Title: Guanine nucleotide-binding protein G(I)/G(S)/G(O) subunit gamma-12 (GNG12), Homo sapiens (entries 1 to 246 of 985)

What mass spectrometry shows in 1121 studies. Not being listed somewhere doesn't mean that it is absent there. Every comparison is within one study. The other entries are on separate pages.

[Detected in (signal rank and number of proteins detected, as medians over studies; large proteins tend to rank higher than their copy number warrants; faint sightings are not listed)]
colon goblet cells — #150 of 6800 (1 study)
cholangiocytes — #210 of 7500 (1 study)
HMEC-1 cells — #140 of 3300 (1 study)
143B cells — #190 of 4500 (1 study)
meninges — #160 of 3100 (1 study)
skin organoid epidermis — #260 of 7100 (1 study)
HMC3 cells — #280 of 8100 (2 studies, 120 to 450)
femoral artery — #220 of 3600 (1 study)
jejunal mucosa — #290 of 6400 (1 study)
duodenum — #140 of 1300 (2 studies, 88 to 190)
transplanted colon organoids — #270 of 4700 (1 study)
gastric tumor stroma — #160 of 1500 (1 study)
MD55A3 cells — #350 of 7700 (1 study)
rectal cancer — #260 of 4000 (1 study)
KGN cells — #260 of 4100 (3 studies, 200 to 390)
bone marrow mesenchymal stromal cells — #300 of 4800 (2 studies, 80 to 520)
bile duct — #300 of 4600 (1 study)
brown adipocytes — #250 of 3100 (1 study)
IMR-90 cells — #390 of 7500 (1 study)
medulla oblongata — #250 of 2900 (1 study)
endothelial colony forming cells — #430 of 8300 (1 study)
colon organoids — #420 of 7500 (1 study)
A375R cells — #370 of 5600 (1 study)
jejunal enteroids — #410 of 6700 (1 study)
infrarenal aorta — #250 of 2300 (1 study)
BT40 cells — #360 of 4600 (1 study)
blood outgrowth endothelial cells — #480 of 8300 (1 study)
Purkinje cells — #310 of 3400 (1 study)
RCC4 cells — #420 of 6300 (1 study)
testicular peritubular cells — #270 of 2600 (2 studies, 85 to 450)
SK-OV-3 cells — #340 of 3900 (5 studies, 210 to 1100)
amniotic fluid cells — #290 of 2700 (1 study)
white matter — #290 of 2600 (5 studies, 170 to 1700)
KURAMOCHI cells — #410 of 5100 (1 study)
HT-1080 cells — #470 of 6600 (4 studies, 400 to 660)
SK-MEL-147 cells — #520 of 8000 (1 study)
prostate cancer organoids — #500 of 7100 (1 study)
pheochromocytoma cells — #360 of 3600 (1 study)
myotubes — #300 of 2500 (3 studies, 270 to 1200)
cardiac endothelial cells — #560 of 8400 (1 study)
HGEK-16 gingival keratinocytes (Homo sapiens with Aggregatibacter aphrophilus) — #360 of 3300 (1 study)
PEO1 cells — #490 of 6300 (1 study)
liver endothelial cells — #570 of 8400 (1 study)
synovial fibroblasts — #400 of 4100 (2 studies, 270 to 530)
HFE145 cells — #310 of 2400 (1 study)
aortic valve — #390 of 3800 (1 study)
HSMM-C3 cells — #410 of 4100 (1 study)
glioma stem cells — #560 of 7000 (3 studies, 330 to 1200)
pancreatic ductal adenocarcinoma xenograft (Homo sapiens with Mus musculus) — #350 of 2800 (1 study)
gingival fibroblasts (Homo sapiens with Human alphaherpesvirus 1) — #480 of 5200 (1 study)
seminal vesicle — #290 of 1800 (1 study)
lung adenocarcinoma cells — #510 of 5600 (3 studies, 450 to 1800)
ovary — #410 of 3600 (2 studies, 250 to 570)
cerebral cortex — #510 of 5500 (3 studies, 460 to 2400)
gastric tumor tissue — #270 of 1500 (1 study)
BLM cells — #610 of 7700 (1 study)
KM12 cells — #570 of 6700 (1 study)
telencephalic organoids — #560 of 5900 (1 study)
OMM2.5 cells — #420 of 3400 (1 study)
esophageal epithelium — #370 of 2500 (1 study)
ReN-derived astrocytes — #370 of 2300 (1 study)
SiHa cells (Homo sapiens with Human papillomavirus type 16) — #480 of 3900 (1 study)
451Lu cells — #480 of 4000 (1 study)
dermal fibroblasts — #580 of 5700 (9 studies, middle half 380 to 940)
epidermis — #360 of 2100 (4 studies, 160 to 1000)
RH36 cells — #510 of 4300 (1 study)
jejunal enterocytes — #630 of 6200 (1 study)
trigeminal ganglion — #390 of 2300 (1 study)
HGEK-16 gingival keratinocytes — #450 of 3100 (1 study)
PSN1 cells — #770 of 8900 (1 study)
kidney endothelial cells — #750 of 8500 (1 study)
LGG275 astrocytoma cells — #600 of 5300 (1 study)
brainstem — #520 of 4000 (1 study)
coronary artery smooth muscle cells — #500 of 3600 (2 studies, 290 to 700)
NCI-H1975 cells — #750 of 7900 (1 study)
olfactory bulb — #490 of 3300 (1 study)
exocrine pancreas — #650 of 5800 (2 studies, 600 to 690)
HSC-6 cells — #480 of 3200 (1 study)
HGEK-16 gingival keratinocytes (Homo sapiens with Aggregatibacter actinomycetemcomitans) — #490 of 3300 (1 study)
HGEK-16 gingival keratinocytes (Homo sapiens with Aggregatibacter aphrophilus with Aggregatibacter actinomycetemcomitans) — #490 of 3300 (1 study)
intestine — #400 of 2200 (1 study)
CuFi-5 cells — #520 of 3700 (1 study)
intestinal organoid monolayers (Homo sapiens with microbial community) — #690 of 6300 (1 study)
bone marrow mesenchymal progenitor cells — #510 of 3500 (1 study)
head and neck squamous cell carcinoma tumor — #840 of 9200 (1 study)
lung endothelial cells — #820 of 8500 (1 study)
CaOV3 cells — #640 of 5000 (1 study)
brain endothelial cells — #830 of 8500 (1 study)
hepatic stellate cells — #720 of 6400 (1 study)
SKOV3-IP1 cells — #720 of 6300 (1 study)
A431 cells — #730 of 6200 (4 studies, 310 to 1100)
Ewing sarcoma cells — #800 of 7300 (1 study)
high-grade glioma — #560 of 3500 (2 studies, 550 to 580)
MNT-1 cells — #730 of 5800 (2 studies, 200 to 1300)
skull — #690 of 5100 (1 study)
hTERT RPE-1 cells — #820 of 7100 (3 studies, 820 to 3100)
BJ fibroblasts — #480 of 2500 (1 study)
glioblastoma stem cells — #530 of 2900 (2 studies, 250 to 810)
placental villi — #560 of 3200 (1 study)
OVCAR-3 cells — #850 of 7300 (3 studies, 800 to 1000)
iPSC-derived midbrain dopaminergic neurons — #820 of 6800 (2 studies, 710 to 940)
SCC-25 cells — #570 of 3300 (1 study)
MelJuSo cells — #720 of 5000 (2 studies, 460 to 980)
epidermal keratinocytes — #550 of 2900 (3 studies, 98 to 700)
coronary artery endothelial cells — #570 of 3100 (3 studies, 300 to 1700)
astrocytes — #650 of 4000 (3 studies, 510 to 1700)
podocytes — #540 of 2700 (2 studies, 510 to 560)
skin fibroblasts — #690 of 4400 (7 studies, 430 to 3000)
myoblasts (Homo sapiens with Zika virus) — #600 of 3300 (1 study)
cardiac organoids — #770 of 5200 (2 studies, 760 to 770)
carotid atherosclerotic plaque — #580 of 3000 (2 studies, 440 to 730)
HK-2 cells — #720 of 4600 (2 studies, 130 to 1300)
SK-MEL-239 cells — #730 of 4700 (1 study)
SK-MEL-28 cells — #900 of 7000 (2 studies, 740 to 1000)
semen — #460 of 1800 (1 study)
RPE1 cells — #670 of 3800 (4 studies, 150 to 1500)
3D intestinal model — #360 of 1100 (1 study)
breast — #720 of 4200 (4 studies, 380 to 2200)
interventricular septum — #810 of 5400 (1 study)
foreskin fibroblasts — #610 of 3000 (3 studies, 410 to 1200)
carotid artery — #520 of 2200 (1 study)
AC16 cells — #910 of 6500 (2 studies, 410 to 1400)
OVSAHO cells — #800 of 5000 (1 study)
H226 cells — #640 of 3100 (1 study)
NCI-H660 cells — #1100 of 9500 (1 study)
pancreatic stroma — #510 of 2000 (1 study)
gastric tumor tissue immune cells — #460 of 1600 (1 study)
RD cells — #1000 of 7700 (2 studies, 880 to 1100)
umbilical vein endothelial cells — #740 of 4100 (6 studies, 260 to 1300)
brain microvascular endothelial cells — #810 of 4900 (5 studies, 620 to 1100)
right atrial appendage — #740 of 3900 (1 study)
glomeruli — #730 of 3800 (2 studies, 470 to 990)
SW1463 cells — #1100 of 8600 (1 study)
3D intestinal model (Homo sapiens with Entamoeba histolytica) — #420 of 1200 (1 study)
mesenchymal stem cells — #820 of 4800 (4 studies, 740 to 2400)
colon — #780 of 4400 (7 studies, 590 to 3300)
urinary bladder — #800 of 4600 (1 study)
HFF-1 cells — #820 of 4700 (4 studies, 370 to 1500)
SK-HEP-1 cells — #720 of 3600 (1 study)
HUVEC — #1000 of 7500 (4 studies, 410 to 1800)
pancreatic stellate cells — #620 of 2600 (2 studies, 520 to 710)
HPNE cells — #850 of 4900 (1 study)
SaOS-2 cells — #890 of 5400 (2 studies, 440 to 1300)
BEAS-2B cells — #610 of 2500 (3 studies, 290 to 1300)
epidermis of skin equivalent — #740 of 3700 (1 study)
SUM159PT cells — #900 of 5400 (4 studies, 250 to 1800)
melanoma tumor — #640 of 2700 (1 study)
HEK293 Flp-In cells — #1100 of 8400 (1 study)
aortic endothelial cells — #980 of 6100 (2 studies, 580 to 1400)
ascending colon — #600 of 2300 (1 study)
LX-2 cells — #1100 of 7300 (2 studies)
MCF10A cells — #740 of 3400 (7 studies, 210 to 2000)
articular chondrocytes — #810 of 4000 (2 studies, 220 to 1400)
stratum corneum — #760 of 3500 (1 study)
terminal ileum — #500 of 1500 (1 study)
OV231 cells — #1100 of 7200 (1 study)
ileal surface epithelium — #420 of 1100 (1 study)
HUVEC-CS cells — #1000 of 5900 (1 study)
left atrium — #950 of 5300 (1 study)
thyroid gland — #820 of 4000 (3 studies, 530 to 2700)
epiretinal membrane — #440 of 1200 (1 study)
subcutaneous adipose tissue — #740 of 3100 (4 studies, 590 to 2300)
low-grade serous ovarian carcinoma cell lines — #980 of 5500 (1 study)
lung microvascular endothelial cells — #900 of 4600 (1 study)
SW1990 cells — #1100 of 7000 (1 study)
craniopharyngioma — #800 of 3600 (1 study)
WM239A cells — #1100 of 7200 (1 study)
A375 cells — #1000 of 5900 (14 studies, middle half 600 to 1800)
BeWo b30 cells — #860 of 4000 (1 study)
ES-2 cells — #940 of 4800 (1 study)
olfactory mucosa — #790 of 3300 (1 study)
ileum — #810 of 3500 (1 study)
granulosa cells — #860 of 4000 (4 studies, 440 to 1500)
exocrine pancreas parenchyma — #680 of 2500 (1 study)
visceral adipose tissue — #650 of 2300 (3 studies, 630 to 860)
kidney cortex — #940 of 4600 (2 studies, 510 to 1400)
BJ-5ta cells — #1100 of 6400 (1 study)
sputum — #610 of 1800 (3 studies, 490 to 1100)
glioblastoma tumor — #790 of 3100 (1 study)
Huh7 cells (Homo sapiens with Dengue virus) — #600 of 1800 (1 study)
liver sinusoidal endothelial cells — #1200 of 6800 (1 study)
cardiac microtissue — #820 of 3300 (1 study)
dermal lymphatic endothelial cells — #980 of 4600 (1 study)
air-liquid interface bronchial epithelial cultures (Homo sapiens with Rhinovirus C) — #630 of 1900 (1 study)
placental villi (Homo sapiens with Zika virus) — #820 of 3200 (1 study)
H441 cells — #1300 of 7600 (3 studies, 560 to 1800)
ovarian tumor — #1200 of 7300 (3 studies, 690 to 1400)
LPS141 cells — #1200 of 6600 (1 study)
valve interstitial cells — #1300 of 7600 (1 study)
dermal microvascular endothelial cells — #1200 of 6700 (2 studies, 420 to 2000)
bronchial epithelial cells (Homo sapiens with Severe acute respiratory syndrome-related coronavirus) — #1100 of 5400 (1 study)
bronchial epithelial cells (Homo sapiens with Severe acute respiratory syndrome coronavirus 2) — #1100 of 5400 (1 study)
proximal colon — #590 of 1600 (1 study)
colorectal adenoma — #1100 of 5200 (2 studies, 920 to 1200)
ARPE-19 cells — #1200 of 6600 (2 studies, 1200 to 1300)
HFF-1 cells (Homo sapiens with Monkeypox virus) — #840 of 3000 (1 study)
placenta barrier model — #1300 of 7000 (1 study)
temporal lobe — #940 of 3800 (1 study)
bronchial epithelial cells — #930 of 3700 (3 studies, 250 to 1100)
glioblastoma cells — #930 of 3600 (7 studies, 72 to 2600)
ACHN cells — #910 of 3400 (1 study)
adipose-derived stem cells — #860 of 3100 (1 study)
Panc-1 cells — #1200 of 5900 (7 studies, 1100 to 2000)
T-47D cells — #930 of 3600 (3 studies, 910 to 1500)
SNU-387 cells — #1200 of 6300 (2 studies, 330 to 2200)
NCI-H23 cells — #1200 of 5400 (2 studies, 740 to 1600)
choroid plexus organoids — #1300 of 6300 (1 study)
skin — #900 of 3200 (8 studies, middle half 520 to 1100)
A549-ACE2 cells (Homo sapiens with Severe acute respiratory syndrome-related coronavirus) — #1200 of 5700 (1 study)
Huh7 cells — #1400 of 7300 (8 studies, middle half 1100 to 1500)
patient-derived tumoroids — #1300 of 6600 (1 study)
U2OS cells — #1200 of 5400 (15 studies, middle half 930 to 1500)
MRC-5 cells — #960 of 3600 (2 studies, 500 to 1400)
meibomian gland carcinoma cells — #980 of 3800 (1 study)
Panc 10.05 cells — #1200 of 5500 (1 study)
skull bone marrow — #1100 of 4300 (1 study)
epithelial cells — #860 of 2900 (1 study)
MDA-MB-231 cells — #1100 of 4700 (33 studies, middle half 840 to 2000)
outer annulus fibrosus — #630 of 1500 (1 study)
lung airway cells — #620 of 1500 (1 study)
iPSC-derived astrocytes — #1400 of 6800 (4 studies, 260 to 3000)
QH cells — #980 of 3500 (1 study)
dermis — #830 of 2500 (2 studies, 720 to 940)
proximal tubular epithelial cells — #1300 of 6400 (1 study)
anterior lens capsule — #1200 of 5500 (1 study)
lung — #950 of 3200 (10 studies, middle half 630 to 1100)
colon cancer cells — #1300 of 6100 (1 study)
colon submucosa/wall — #920 of 3000 (1 study)
N/TERT-1 keratinocytes — #1400 of 6900 (1 study)
gastric cancer cell lines — #1500 of 7500 (1 study)
vertebra — #1300 of 5700 (1 study)
AC16 cells (Homo sapiens with Severe acute respiratory syndrome coronavirus 2) — #1100 of 4400 (1 study)
amnion — #780 of 2100 (1 study)
myoblasts — #880 of 2700 (2 studies, 590 to 1200)
placenta — #760 of 2000 (2 studies, 610 to 920)
gingival crevicular fluid (Homo sapiens with microbial community) — #850 of 2500 (1 study)
differentiated neural progenitor cells — #1300 of 5900 (1 study)
cultured adipocytes — #1300 of 6000 (1 study)
kidney — #940 of 3000 (7 studies, 450 to 2600)
A549 cells — #1400 of 6400 (25 studies, middle half 890 to 2300)
DKFZ-BT66 cells — #1300 of 5700 (1 study)
distal colon — #690 of 1600 (1 study)
1321N1 cells — #1800 of 11000 (1 study)
SU-DIPGXIII cells — #890 of 2600 (1 study)
EGI-1 cells — #1300 of 5800 (1 study)
left ventricle — #1200 of 5000 (5 studies, 850 to 1800)